Triosephosphate isomerase (tpiA), Bacteroides thetaiotaomicron

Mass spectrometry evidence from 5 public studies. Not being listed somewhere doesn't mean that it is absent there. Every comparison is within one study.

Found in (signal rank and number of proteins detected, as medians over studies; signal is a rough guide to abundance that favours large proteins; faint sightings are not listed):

cultured cells (Bacteroides thetaiotaomicron with Agathobacter rectalis); rank 15 of 2000 (1 study)
cultured cells; rank 34 of 1900 (4 studies, 18 to 43)

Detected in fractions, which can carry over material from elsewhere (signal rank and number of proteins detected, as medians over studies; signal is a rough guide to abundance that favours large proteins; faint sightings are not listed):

cultured cells, membranes; rank 770 of 3200 (1 study)

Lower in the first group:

Bacteroides thetaiotaomicron VPI-5482 cultures in minimal medium | egg-white protein vs glucose as sole carbon source | 1.7-fold (n=3)
Bacteroides thetaiotaomicron VPI-5482 cultures in minimal medium | mucin vs glucose as sole carbon source | 2.2-fold (n=3)
Bacteroides thetaiotaomicron VPI-5482 cultures in minimal medium | soy protein vs glucose as sole carbon source | 1.9-fold (n=3)